Protein abundance in untreated human SW620 colorectal adenocarcinoma cells (1 to 397 of 7160)

SW620 is a human colorectal adenocarcinoma line derived from a lymph node metastasis. These are the untreated control cells from an experiment on pladienolide B, a natural product that binds the SF3B spliceosome complex and blocks pre-mRNA splicing.

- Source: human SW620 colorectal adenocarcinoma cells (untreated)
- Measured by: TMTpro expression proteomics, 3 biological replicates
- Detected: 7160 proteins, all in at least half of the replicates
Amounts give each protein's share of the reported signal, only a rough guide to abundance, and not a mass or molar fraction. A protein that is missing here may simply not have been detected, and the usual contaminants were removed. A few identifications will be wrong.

| Rank | Gene name | Description | Abundance (%) |
| --- | --- | --- | --- |
| 1 | HSP90AB1 | Heat shock protein HSP 90-beta | 1.1 |
| 2 | GAPDH | Glyceraldehyde-3-phosphate dehydrogenase | 1.1 |
| 3 | KRT18 | Keratin, type I cytoskeletal 18 | 0.96 |
| 4 | H2AC25 | Histone H2A type 3 | 0.92 |
| 5 | EEF1A1 | Elongation factor 1-alpha 1 | 0.91 |
| 6 | HSPD1 | 60 kDa heat shock protein, mitochondrial | 0.9 |
| 7 | H2BC12 | Histone H2B type 1-K | 0.87 |
| 8 | ENO1 | Alpha-enolase | 0.79 |
| 9 | H4C1 | Histone H4 | 0.72 |
| 10 | HSPA8 | Heat shock cognate 71 kDa protein | 0.68 |
| 11 | PPIA | Peptidyl-prolyl cis-trans isomerase A | 0.67 |
| 12 | NCL | Nucleolin | 0.66 |
| 13 | H3C1 | Histone H3.1 | 0.57 |
| 14 | H1-5 | Histone H1.5 | 0.53 |
| 15 | PKM | Pyruvate kinase PKM | 0.5 |
| 16 | MYH9 | Myosin-9 | 0.5 |
| 17 | TUBA1A | Tubulin alpha-1A chain | 0.49 |
| 18 | TUBB4B | Tubulin beta-4B chain | 0.47 |
| 19 | HNRNPA2B1 | Heterogeneous nuclear ribonucleoproteins A2/B1 | 0.46 |
| 20 | PFN1 | Profilin-1 | 0.44 |
| 21 | NPM1 | Nucleophosmin | 0.43 |
| 22 | ALDOA | Fructose-bisphosphate aldolase A | 0.42 |
| 23 | HSP90AA1 | Heat shock protein HSP 90-alpha | 0.42 |
| 24 | RPS3A | Small ribosomal subunit protein eS1 | 0.42 |
| 25 | EEF2 | Elongation factor 2 | 0.41 |
| 26 | EIF4A1 | Eukaryotic initiation factor 4A-I | 0.39 |
| 27 | HNRNPC | Heterogeneous nuclear ribonucleoproteins C1/C2 | 0.37 |
| 28 | CFL1 | Cofilin-1 | 0.37 |
| 29 | KRT19 | Keratin, type I cytoskeletal 19 | 0.36 |
| 30 | PCNA | Proliferating cell nuclear antigen | 0.36 |
| 31 | ACTN4 | Alpha-actinin-4 | 0.35 |
| 32 | RPS27A | Ubiquitin-ribosomal protein eS31 fusion protein | 0.35 |
| 33 | PGK1 | Phosphoglycerate kinase 1 | 0.33 |
| 34 | HSPA5 | Endoplasmic reticulum chaperone BiP | 0.33 |
| 35 | LDHA | L-lactate dehydrogenase A chain | 0.33 |
| 36 | ANXA2 | Annexin A2 | 0.33 |
| 37 | HNRNPU | Heterogeneous nuclear ribonucleoprotein U | 0.32 |
| 38 | YWHAZ | 14-3-3 protein zeta/delta | 0.32 |
| 39 | FLNA | Filamin-A | 0.32 |
| 40 | MSN | Moesin | 0.31 |
| 41 | HNRNPM | Heterogeneous nuclear ribonucleoprotein M | 0.3 |
| 42 | RPL14 | Large ribosomal subunit protein eL14 | 0.3 |
| 43 | PRDX1 | Peroxiredoxin-1 | 0.3 |
| 44 | STIP1 | Stress-induced-phosphoprotein 1 | 0.3 |
| 45 | SLC25A5 | ADP/ATP translocase 2 | 0.3 |
| 46 | YWHAE | 14-3-3 protein epsilon | 0.29 |
| 47 | HSP90B1 | Endoplasmin | 0.29 |
| 48 | TPI1 | Triosephosphate isomerase | 0.29 |
| 49 | PDIA3 | Protein disulfide-isomerase A3 | 0.28 |
| 50 | HNRNPA1 | Heterogeneous nuclear ribonucleoprotein A1 | 0.27 |
| 51 | RPL3 | Large ribosomal subunit protein uL3 | 0.27 |
| 52 | UBA1 | Ubiquitin-like modifier-activating enzyme 1 | 0.26 |
| 53 | LDHB | L-lactate dehydrogenase B chain | 0.25 |
| 54 | EIF5A | Eukaryotic translation initiation factor 5A-1 | 0.25 |
| 55 | CCT5 | T-complex protein 1 subunit epsilon | 0.25 |
| 56 | HNRNPK | Heterogeneous nuclear ribonucleoprotein K | 0.25 |
| 57 | P4HB | Protein disulfide-isomerase | 0.24 |
| 58 | PLEC | Plectin | 0.24 |
| 59 | RPL13 | Large ribosomal subunit protein eL13 | 0.23 |
| 60 | DDX5 | Probable ATP-dependent RNA helicase DDX5 | 0.23 |
| 61 | PA2G4 | Proliferation-associated protein 2G4 | 0.22 |
| 62 | CALR | Calreticulin | 0.22 |
| 63 | LMNA | Prelamin-A/C | 0.22 |
| 64 | PCBP1 | Poly(rC)-binding protein 1 | 0.22 |
| 65 | HSPA9 | Stress-70 protein, mitochondrial | 0.22 |
| 66 | VIM | Vimentin | 0.21 |
| 67 | FASN | Fatty acid synthase | 0.21 |
| 68 | CCT8 | T-complex protein 1 subunit theta | 0.21 |
| 69 | RPL8 | Large ribosomal subunit protein uL2 | 0.2 |
| 70 | TXN | Thioredoxin | 0.2 |
| 71 | AHCY | Adenosylhomocysteinase | 0.2 |
| 72 | NONO | Non-POU domain-containing octamer-binding protein | 0.2 |
| 73 | GPI | Glucose-6-phosphate isomerase | 0.2 |
| 74 | TALDO1 | Transaldolase | 0.2 |
| 75 | HSPE1 | 10 kDa heat shock protein, mitochondrial | 0.2 |
| 76 | MDH2 | Malate dehydrogenase, mitochondrial | 0.2 |
| 77 | CCT4 | T-complex protein 1 subunit delta | 0.19 |
| 78 | PDIA4 | Protein disulfide-isomerase A4 | 0.19 |
| 79 | RPS19 | Small ribosomal subunit protein eS19 | 0.19 |
| 80 | RPS6 | Small ribosomal subunit protein eS6 | 0.19 |
| 81 | ACTG2 | Actin, gamma-enteric smooth muscle | 0.19 |
| 82 | RPL21 | Large ribosomal subunit protein eL21 | 0.19 |
| 83 | PPA1 | Inorganic pyrophosphatase | 0.19 |
| 84 | RPS25 | Small ribosomal subunit protein eS25 | 0.19 |
| 85 | PABPC1 | Polyadenylate-binding protein 1 | 0.18 |
| 86 | RPS4X | Small ribosomal subunit protein eS4, X isoform | 0.18 |
| 87 | SYNCRIP | Heterogeneous nuclear ribonucleoprotein Q | 0.18 |
| 88 | CCT2 | T-complex protein 1 subunit beta | 0.18 |
| 89 | DDX21 | Nucleolar RNA helicase 2 | 0.17 |
| 90 | NME2 | Nucleoside diphosphate kinase B | 0.16 |
| 91 | VCL | Vinculin | 0.16 |
| 92 | RPL10A | Large ribosomal subunit protein uL1 | 0.16 |
| 93 | RRBP1 | Ribosome-binding protein 1 | 0.16 |
| 94 | S100A6 | Protein S100-A6 | 0.16 |
| 95 | TRIM28 | Transcription intermediary factor 1-beta | 0.16 |
| 96 | CCT6A | T-complex protein 1 subunit zeta | 0.16 |
| 97 | MDH1 | Malate dehydrogenase, cytoplasmic | 0.16 |
| 98 | SSB | Lupus La protein | 0.16 |
| 99 | RACK1 | Small ribosomal subunit protein RACK1 | 0.16 |
| 100 | CBX3 | Chromobox protein homolog 3 | 0.16 |
| 101 | PAICS | Bifunctional phosphoribosylaminoimidazole carboxylase/phosphoribosylaminoimidazole succinocarboxamide synthetase | 0.16 |
| 102 | RPL17 | Large ribosomal subunit protein uL22 | 0.15 |
| 103 | XRCC6 | X-ray repair cross-complementing protein 6 | 0.15 |
| 104 | XRCC5 | X-ray repair cross-complementing protein 5 | 0.15 |
| 105 | CCT3 | T-complex protein 1 subunit gamma | 0.15 |
| 106 | RPL6 | Large ribosomal subunit protein eL6 | 0.15 |
| 107 | NUDC | Nuclear migration protein nudC | 0.15 |
| 108 | TCP1 | T-complex protein 1 subunit alpha | 0.15 |
| 109 | EZR | Ezrin | 0.15 |
| 110 | RPL32 | Large ribosomal subunit protein eL32 | 0.15 |
| 111 | MTHFD1 | C-1-tetrahydrofolate synthase, cytoplasmic | 0.15 |
| 112 | RBMX | RNA-binding motif protein, X chromosome | 0.15 |
| 113 | RPL23 | Large ribosomal subunit protein uL14 | 0.14 |
| 114 | ATP5F1A | ATP synthase F(1) complex subunit alpha, mitochondrial | 0.14 |
| 115 | RPS11 | Small ribosomal subunit protein uS17 | 0.14 |
| 116 | PARK7 | Parkinson disease protein 7 | 0.14 |
| 117 | CLTC | Clathrin heavy chain 1 | 0.14 |
| 118 | HNRNPD | Heterogeneous nuclear ribonucleoprotein D0 | 0.14 |
| 119 | RPS2 | Small ribosomal subunit protein uS5 | 0.14 |
| 120 | RPL28 | Large ribosomal subunit protein eL28 | 0.14 |
| 121 | HSPA4 | Heat shock 70 kDa protein 4 | 0.14 |
| 122 | GOT2 | Aspartate aminotransferase, mitochondrial | 0.14 |
| 123 | KARS1 | Lysine--tRNA ligase | 0.14 |
| 124 | ILF3 | Interleukin enhancer-binding factor 3 | 0.14 |
| 125 | TPM4 | Tropomyosin alpha-4 chain | 0.14 |
| 126 | PTBP1 | Polypyrimidine tract-binding protein 1 | 0.14 |
| 127 | CCT7 | T-complex protein 1 subunit eta | 0.13 |
| 128 | SPTAN1 | Spectrin alpha chain, non-erythrocytic 1 | 0.13 |
| 129 | FLNB | Filamin-B | 0.13 |
| 130 | FABP5 | Fatty acid-binding protein 5 | 0.13 |
| 131 | DYNC1H1 | Cytoplasmic dynein 1 heavy chain 1 | 0.13 |
| 132 | TLN1 | Talin-1 | 0.13 |
| 133 | RPS15A | Small ribosomal subunit protein uS8 | 0.13 |
| 134 | VDAC1 | Non-selective voltage-gated ion channel VDAC1 | 0.13 |
| 135 | VCP | Transitional endoplasmic reticulum ATPase | 0.13 |
| 136 | RPS3 | Small ribosomal subunit protein uS3 | 0.13 |
| 137 | EEF1G | Elongation factor 1-gamma | 0.13 |
| 138 | LMNB1 | Lamin-B1 | 0.13 |
| 139 | HNRNPA3 | Heterogeneous nuclear ribonucleoprotein A3 | 0.13 |
| 140 | MACROH2A1 | Core histone macro-H2A.1 | 0.13 |
| 141 | RPL4 | Large ribosomal subunit protein uL4 | 0.13 |
| 142 | RPL7 | Large ribosomal subunit protein uL30 | 0.12 |
| 143 | SHMT2 | Serine hydroxymethyltransferase, mitochondrial | 0.12 |
| 144 | NOLC1 | Nucleolar and coiled-body phosphoprotein 1 | 0.12 |
| 145 | RPL24 | Large ribosomal subunit protein eL24 | 0.12 |
| 146 | ACTN1 | Alpha-actinin-1 | 0.12 |
| 147 | HSPA1A | Heat shock 70 kDa protein 1A | 0.12 |
| 148 | RPS10 | Small ribosomal subunit protein eS10 | 0.12 |
| 149 | RPL5 | Large ribosomal subunit protein uL18 | 0.12 |
| 150 | SFPQ | Splicing factor, proline- and glutamine-rich | 0.12 |
| 151 | TUFM | Elongation factor Tu, mitochondrial | 0.12 |
| 152 | RPS9 | Small ribosomal subunit protein uS4 | 0.12 |
| 153 | ARHGDIA | Rho GDP-dissociation inhibitor 1 | 0.12 |
| 154 | H1-4 | Histone H1.4 | 0.12 |
| 155 | PHB2 | Prohibitin-2 | 0.12 |
| 156 | KHSRP | Far upstream element-binding protein 2 | 0.12 |
| 157 | FKBP4 | Peptidyl-prolyl cis-trans isomerase FKBP4 | 0.12 |
| 158 | RPS12 | Small ribosomal subunit protein eS12 | 0.12 |
| 159 | HNRNPL | Heterogeneous nuclear ribonucleoprotein L | 0.11 |
| 160 | FEN1 | Flap endonuclease 1 | 0.11 |
| 161 | IMMT | MICOS complex subunit MIC60 | 0.11 |
| 162 | HSPB1 | Heat shock protein beta-1 | 0.11 |
| 163 | ATP5F1B | ATP synthase F(1) complex subunit beta, mitochondrial | 0.11 |
| 164 | AARS1 | Alanine--tRNA ligase, cytoplasmic | 0.11 |
| 165 | PARP1 | Poly [ADP-ribose] polymerase 1 | 0.11 |
| 166 | DHX9 | ATP-dependent RNA helicase A | 0.11 |
| 167 | RPL11 | Large ribosomal subunit protein uL5 | 0.11 |
| 168 | DSP | Desmoplakin | 0.11 |
| 169 | CHORDC1 | Cysteine and histidine-rich domain-containing protein 1 | 0.11 |
| 170 | SPTBN1 | Spectrin beta chain, non-erythrocytic 1 | 0.11 |
| 171 | RCC2 | Protein RCC2 | 0.11 |
| 172 | STRAP | Serine-threonine kinase receptor-associated protein | 0.11 |
| 173 | HDGF | Hepatoma-derived growth factor | 0.11 |
| 174 | LRPPRC | Leucine-rich PPR motif-containing protein, mitochondrial | 0.11 |
| 175 | VDAC2 | Non-selective voltage-gated ion channel VDAC2 | 0.11 |
| 176 | GSTP1 | Glutathione S-transferase P | 0.11 |
| 177 | HSPH1 | Heat shock protein 105 kDa | 0.11 |
| 178 | HMGA1 | High mobility group protein HMG-I/HMG-Y | 0.11 |
| 179 | RPS16 | Small ribosomal subunit protein uS9 | 0.11 |
| 180 | YWHAG | 14-3-3 protein gamma | 0.11 |
| 181 | RPL7A | Large ribosomal subunit protein eL8 | 0.11 |
| 182 | RPL18A | Large ribosomal subunit protein eL20 | 0.1 |
| 183 | RPSA | Small ribosomal subunit protein uS2 | 0.1 |
| 184 | TKT | Transketolase | 0.1 |
| 185 | SRSF3 | Serine/arginine-rich splicing factor 3 | 0.1 |
| 186 | MYL6 | Myosin light polypeptide 6 | 0.1 |
| 187 | CALM1 | Calmodulin-1 | 0.1 |
| 188 | GMPS | GMP synthase [glutamine-hydrolyzing] | 0.1 |
| 189 | AHNAK | Neuroblast differentiation-associated protein AHNAK | 0.1 |
| 190 | CSDE1 | Cold shock domain-containing protein E1 | 0.1 |
| 191 | IPO5 | Importin-5 | 0.1 |
| 192 | GDI2 | Rab GDP dissociation inhibitor beta | 0.1 |
| 193 | STMN1 | Stathmin | 0.1 |
| 194 | RPL26 | Large ribosomal subunit protein uL24 | 0.1 |
| 195 | ATIC | Bifunctional purine biosynthesis protein ATIC | 0.1 |
| 196 | HMGB1 | High mobility group protein B1 | 0.1 |
| 197 | LGALS1 | Galectin-1 | 0.1 |
| 198 | RPS7 | Small ribosomal subunit protein eS7 | 0.099 |
| 199 | ANXA3 | Annexin A3 | 0.099 |
| 200 | CAP1 | Adenylyl cyclase-associated protein 1 | 0.099 |
| 201 | VIL1 | Villin-1 | 0.098 |
| 202 | PRKDC | DNA-dependent protein kinase catalytic subunit | 0.098 |
| 203 | PTGES3 | Prostaglandin E synthase 3 | 0.098 |
| 204 | MKI67 | Proliferation marker protein Ki-67 | 0.098 |
| 205 | ATP1A1 | Sodium/potassium-transporting ATPase subunit alpha-1 | 0.098 |
| 206 | SND1 | Staphylococcal nuclease domain-containing protein 1 | 0.097 |
| 207 | SNU13 | NHP2-like protein 1 | 0.097 |
| 208 | EIF4G1 | Eukaryotic translation initiation factor 4 gamma 1 | 0.097 |
| 209 | CTNNB1 | Catenin beta-1 | 0.097 |
| 210 | CSE1L | Exportin-2 | 0.097 |
| 211 | HNRNPUL2 | Heterogeneous nuclear ribonucleoprotein U-like protein 2 | 0.096 |
| 212 | DPYSL2 | Dihydropyrimidinase-related protein 2 | 0.096 |
| 213 | HINT1 | Adenosine 5'-monophosphoramidase HINT1 | 0.096 |
| 214 | PPIB | Peptidyl-prolyl cis-trans isomerase B | 0.096 |
| 215 | HNRNPDL | Heterogeneous nuclear ribonucleoprotein D-like | 0.096 |
| 216 | YWHAQ | 14-3-3 protein theta | 0.094 |
| 217 | RBP1 | Retinol-binding protein 1 | 0.094 |
| 218 | DLD | Dihydrolipoyl dehydrogenase, mitochondrial | 0.094 |
| 219 | EEF1B2 | Elongation factor 1-beta | 0.093 |
| 220 | LCP1 | Plastin-2 | 0.093 |
| 221 | RPS13 | Small ribosomal subunit protein uS15 | 0.093 |
| 222 | HMGB2 | High mobility group protein B2 | 0.093 |
| 223 | G6PD | Glucose-6-phosphate 1-dehydrogenase | 0.092 |
| 224 | RPS5 | Small ribosomal subunit protein uS7 | 0.092 |
| 225 | RPL22 | Large ribosomal subunit protein eL22 | 0.092 |
| 226 | HYOU1 | Hypoxia up-regulated protein 1 | 0.091 |
| 227 | EPRS1 | Bifunctional glutamate/proline--tRNA ligase | 0.091 |
| 228 | PHB1 | Prohibitin 1 | 0.091 |
| 229 | WDR1 | WD repeat-containing protein 1 | 0.091 |
| 230 | RPS27 | Small ribosomal subunit protein eS27 | 0.091 |
| 231 | SF3B3 | Splicing factor 3B subunit 3 | 0.091 |
| 232 | PDAP1 | 28 kDa heat- and acid-stable phosphoprotein | 0.091 |
| 233 | RPL12 | Large ribosomal subunit protein uL11 | 0.09 |
| 234 | PSMA6 | Proteasome subunit alpha type-6 | 0.09 |
| 235 | RPS14 | Small ribosomal subunit protein uS11 | 0.09 |
| 236 | PSMC3 | 26S proteasome regulatory subunit 6A | 0.089 |
| 237 | PLS3 | Plastin-3 | 0.089 |
| 238 | RPS18 | Small ribosomal subunit protein uS13 | 0.089 |
| 239 | GANAB | Neutral alpha-glucosidase AB | 0.089 |
| 240 | SOD1 | Superoxide dismutase [Cu-Zn] | 0.088 |
| 241 | RAN | GTP-binding nuclear protein Ran | 0.088 |
| 242 | GTF2I | General transcription factor II-I | 0.087 |
| 243 | RPL34 | Large ribosomal subunit protein eL34 | 0.087 |
| 244 | LASP1 | LIM and SH3 domain protein 1 | 0.087 |
| 245 | PSMA1 | Proteasome subunit alpha type-1 | 0.087 |
| 246 | CANX | Calnexin | 0.087 |
| 247 | RALY | RNA-binding protein Raly | 0.086 |
| 248 | TMA7 | Translation machinery-associated protein 7 | 0.086 |
| 249 | RPL37A | Large ribosomal subunit protein eL43 | 0.086 |
| 250 | PRKCSH | Glucosidase 2 subunit beta | 0.086 |
| 251 | NUMA1 | Nuclear mitotic apparatus protein 1 | 0.085 |
| 252 | MCM6 | DNA replication licensing factor MCM6 | 0.085 |
| 253 | PPP2R1A | Serine/threonine-protein phosphatase 2A 65 kDa regulatory subunit A alpha isoform | 0.084 |
| 254 | CLIC1 | Chloride intracellular channel protein 1 | 0.084 |
| 255 | PGD | 6-phosphogluconate dehydrogenase, decarboxylating | 0.084 |
| 256 | RBBP7 | Histone-binding protein RBBP7 | 0.084 |
| 257 | DDB1 | DNA damage-binding protein 1 | 0.084 |
| 258 | TOP2A | DNA topoisomerase 2-alpha | 0.084 |
| 259 | RPL13A | Large ribosomal subunit protein uL13 | 0.083 |
| 260 | HADHA | Trifunctional enzyme subunit alpha, mitochondrial | 0.083 |
| 261 | PRDX6 | Peroxiredoxin-6 | 0.082 |
| 262 | APEX1 | DNA repair nuclease/redox regulator APEX1 | 0.082 |
| 263 | YARS1 | Tyrosine--tRNA ligase, cytoplasmic | 0.081 |
| 264 | RPL27A | Large ribosomal subunit protein uL15 | 0.081 |
| 265 | DDX19A | ATP-dependent RNA helicase DDX19A | 0.081 |
| 266 | MCM3 | DNA replication licensing factor MCM3 | 0.081 |
| 267 | FUBP1 | Far upstream element-binding protein 1 | 0.081 |
| 268 | TFRC | Transferrin receptor protein 1 | 0.08 |
| 269 | RPL23A | Large ribosomal subunit protein uL23 | 0.08 |
| 270 | TPT1 | Translationally-controlled tumor protein | 0.08 |
| 271 | DARS1 | Aspartate--tRNA ligase, cytoplasmic | 0.08 |
| 272 | DDX3X | ATP-dependent RNA helicase DDX3X | 0.079 |
| 273 | SNRNP200 | U5 small nuclear ribonucleoprotein 200 kDa helicase | 0.079 |
| 274 | PEBP1 | Phosphatidylethanolamine-binding protein 1 | 0.079 |
| 275 | DDX39B | Spliceosome RNA helicase DDX39B | 0.078 |
| 276 | DNAJA1 | DnaJ homolog subfamily A member 1 | 0.078 |
| 277 | GSS | Glutathione synthetase | 0.078 |
| 278 | PSMD2 | 26S proteasome non-ATPase regulatory subunit 2 | 0.078 |
| 279 | PRMT1 | Protein arginine N-methyltransferase 1 | 0.078 |
| 280 | PCBD1 | Pterin-4-alpha-carbinolamine dehydratase | 0.077 |
| 281 | KPNB1 | Importin subunit beta-1 | 0.076 |
| 282 | PGAM1 | Phosphoglycerate mutase 1 | 0.076 |
| 283 | MYH10 | Myosin-10 | 0.076 |
| 284 | PRDX2 | Peroxiredoxin-2 | 0.075 |
| 285 | RPLP0 | Large ribosomal subunit protein uL10 | 0.075 |
| 286 | RTCB | RNA-splicing ligase RtcB homolog | 0.075 |
| 287 | FBL | rRNA 2'-O-methyltransferase fibrillarin | 0.075 |
| 288 | GSPT1 | Eukaryotic peptide chain release factor GTP-binding subunit ERF3A | 0.075 |
| 289 | EIF4A3 | Eukaryotic initiation factor 4A-III | 0.075 |
| 290 | PRDX3 | Thioredoxin-dependent peroxide reductase, mitochondrial | 0.074 |
| 291 | RPL31 | Large ribosomal subunit protein eL31 | 0.074 |
| 292 | LRRC59 | Leucine-rich repeat-containing protein 59 | 0.074 |
| 293 | NME1 | Nucleoside diphosphate kinase A | 0.074 |
| 294 | MCM7 | DNA replication licensing factor MCM7 | 0.073 |
| 295 | ANXA5 | Annexin A5 | 0.073 |
| 296 | HNRNPR | Heterogeneous nuclear ribonucleoprotein R | 0.073 |
| 297 | RANBP2 | E3 SUMO-protein ligase RanBP2 | 0.073 |
| 298 | NASP | Nuclear autoantigenic sperm protein | 0.072 |
| 299 | SUPT16H | FACT complex subunit SPT16 | 0.072 |
| 300 | SERPINB1 | Leukocyte elastase inhibitor | 0.072 |
| 301 | CNN2 | Calponin-2 | 0.072 |
| 302 | ACAT1 | Acetyl-CoA acetyltransferase, mitochondrial | 0.072 |
| 303 | SLC25A3 | Solute carrier family 25 member 3 | 0.072 |
| 304 | MCM4 | DNA replication licensing factor MCM4 | 0.072 |
| 305 | PSMD1 | 26S proteasome non-ATPase regulatory subunit 1 | 0.071 |
| 306 | PTMA | Prothymosin alpha | 0.071 |
| 307 | MYL12A | Myosin regulatory light chain 12A | 0.07 |
| 308 | SLC3A2 | Amino acid transporter heavy chain SLC3A2 | 0.07 |
| 309 | GART | Trifunctional purine biosynthetic protein adenosine-3 | 0.07 |
| 310 | RPLP2 | Large ribosomal subunit protein P2 | 0.07 |
| 311 | ETFA | Electron transfer flavoprotein subunit alpha, mitochondrial | 0.07 |
| 312 | NQO1 | NAD(P)H dehydrogenase [quinone] 1 | 0.07 |
| 313 | TAGLN2 | Transgelin-2 | 0.069 |
| 314 | OAT | Ornithine aminotransferase, mitochondrial | 0.069 |
| 315 | SET | Protein SET | 0.069 |
| 316 | SSRP1 | FACT complex subunit SSRP1 | 0.069 |
| 317 | RSL1D1 | Ribosomal L1 domain-containing protein 1 | 0.069 |
| 318 | ACADVL | Very long-chain specific acyl-CoA dehydrogenase, mitochondrial | 0.069 |
| 319 | RPN1 | Dolichyl-diphosphooligosaccharide--protein glycosyltransferase subunit 1 | 0.069 |
| 320 | TOP1 | DNA topoisomerase 1 | 0.068 |
| 321 | TARS1 | Threonine--tRNA ligase 1, cytoplasmic | 0.068 |
| 322 | MAP4 | Microtubule-associated protein 4 | 0.068 |
| 323 | SEPTIN9 | Septin-9 | 0.068 |
| 324 | S100A4 | Protein S100-A4 | 0.068 |
| 325 | SRSF1 | Serine/arginine-rich splicing factor 1 | 0.067 |
| 326 | LTA4H | Leukotriene A-4 hydrolase | 0.067 |
| 327 | PSMD13 | 26S proteasome non-ATPase regulatory subunit 13 | 0.067 |
| 328 | PYGB | Glycogen phosphorylase, brain form | 0.067 |
| 329 | RPS21 | Small ribosomal subunit protein eS21 | 0.067 |
| 330 | PSME1 | Proteasome activator complex subunit 1 | 0.067 |
| 331 | ACTR3 | Actin-related protein 3 | 0.066 |
| 332 | ECHS1 | Enoyl-CoA hydratase, mitochondrial | 0.066 |
| 333 | GARS1 | Glycine--tRNA ligase | 0.066 |
| 334 | RBM14 | RNA-binding protein 14 | 0.066 |
| 335 | PSAT1 | Phosphoserine aminotransferase | 0.065 |
| 336 | RPL9 | Large ribosomal subunit protein uL6 | 0.065 |
| 337 | SF3B2 | Splicing factor 3B subunit 2 | 0.065 |
| 338 | NES | Nestin | 0.065 |
| 339 | TXNDC5 | Thioredoxin domain-containing protein 5 | 0.065 |
| 340 | MATR3 | Matrin-3 | 0.064 |
| 341 | PAK2 | Serine/threonine-protein kinase PAK 2 | 0.064 |
| 342 | CAND1 | Cullin-associated NEDD8-dissociated protein 1 | 0.064 |
| 343 | MAT2A | S-adenosylmethionine synthase isoform type-2 | 0.064 |
| 344 | FH | Fumarate hydratase, mitochondrial | 0.064 |
| 345 | HMGN2 | Non-histone chromosomal protein HMG-17 | 0.064 |
| 346 | EEF1D | Elongation factor 1-delta | 0.064 |
| 347 | MCM2 | DNA replication licensing factor MCM2 | 0.064 |
| 348 | SRP14 | Signal recognition particle 14 kDa protein | 0.063 |
| 349 | DHX15 | ATP-dependent RNA helicase DHX15 | 0.063 |
| 350 | PCBP2 | Poly(rC)-binding protein 2 | 0.063 |
| 351 | BTF3 | Transcription factor BTF3 | 0.063 |
| 352 | PRPF8 | Pre-mRNA-processing-splicing factor 8 | 0.063 |
| 353 | TXNDC17 | Thioredoxin domain-containing protein 17 | 0.063 |
| 354 | YWHAH | 14-3-3 protein eta | 0.063 |
| 355 | SMS | Spermine synthase | 0.063 |
| 356 | IMPDH2 | Inosine-5'-monophosphate dehydrogenase 2 | 0.063 |
| 357 | IGF2BP1 | Insulin-like growth factor 2 mRNA-binding protein 1 | 0.062 |
| 358 | HNRNPH1 | Heterogeneous nuclear ribonucleoprotein H | 0.062 |
| 359 | PSMC2 | 26S proteasome regulatory subunit 7 | 0.062 |
| 360 | EIF3B | Eukaryotic translation initiation factor 3 subunit B | 0.062 |
| 361 | RPL19 | Large ribosomal subunit protein eL19 | 0.062 |
| 362 | RRM1 | Ribonucleoside-diphosphate reductase large subunit | 0.061 |
| 363 | TFAM | Transcription factor A, mitochondrial | 0.061 |
| 364 | RPL18 | Large ribosomal subunit protein eL18 | 0.061 |
| 365 | PRPF19 | Pre-mRNA-processing factor 19 | 0.061 |
| 366 | TBCA | Tubulin-specific chaperone A | 0.061 |
| 367 | LMNB2 | Lamin-B2 | 0.061 |
| 368 | CAPRIN1 | Caprin-1 | 0.061 |
| 369 | EIF3C | Eukaryotic translation initiation factor 3 subunit C | 0.061 |
| 370 | TPR | Nucleoprotein TPR | 0.06 |
| 371 | H1-2 | Histone H1.2 | 0.06 |
| 372 | PSMC6 | 26S proteasome regulatory subunit 10B | 0.06 |
| 373 | C1QBP | Complement component 1 Q subcomponent-binding protein, mitochondrial | 0.06 |
| 374 | NNT | NAD(P) transhydrogenase, mitochondrial | 0.06 |
| 375 | RPL10 | Large ribosomal subunit protein uL16 | 0.06 |
| 376 | CS | Citrate synthase, mitochondrial | 0.06 |
| 377 | RAB11B | Ras-related protein Rab-11B | 0.06 |
| 378 | EIF3I | Eukaryotic translation initiation factor 3 subunit I | 0.06 |
| 379 | HSD17B10 | 3-hydroxyacyl-CoA dehydrogenase type-2 | 0.06 |
| 380 | RAB1B | Ras-related protein Rab-1B | 0.059 |
| 381 | TUBA4A | Tubulin alpha-4A chain | 0.059 |
| 382 | EIF3A | Eukaryotic translation initiation factor 3 subunit A | 0.059 |
| 383 | SERBP1 | SERPINE1 mRNA-binding protein 1 | 0.059 |
| 384 | USP5 | Ubiquitin carboxyl-terminal hydrolase 5 | 0.058 |
| 385 | ILF2 | Interleukin enhancer-binding factor 2 | 0.058 |
| 386 | RPS17 | Small ribosomal subunit protein eS17 | 0.058 |
| 387 | ALDH18A1 | Delta-1-pyrroline-5-carboxylate synthase | 0.058 |
| 388 | PSMD11 | 26S proteasome non-ATPase regulatory subunit 11 | 0.058 |
| 389 | SMC1A | Structural maintenance of chromosomes protein 1A | 0.058 |
| 390 | FSCN1 | Fascin | 0.058 |
| 391 | DDX1 | ATP-dependent RNA helicase DDX1 | 0.058 |
| 392 | TRAP1 | Heat shock protein 75 kDa, mitochondrial | 0.058 |
| 393 | CACYBP | Calcyclin-binding protein | 0.057 |
| 394 | BCLAF1 | Bcl-2-associated transcription factor 1 | 0.057 |
| 395 | MIF | Macrophage migration inhibitory factor | 0.057 |
| 396 | CAD | Multifunctional protein CAD | 0.056 |
| 397 | EIF2S3 | Eukaryotic translation initiation factor 2 subunit 3 | 0.056 |

HSP90-beta and GAPDH head the list, followed by the epithelial keratin KRT18, core histones, elongation factor 1-alpha and mitochondrial HSP60. PCNA is also high, as expected for actively dividing cells.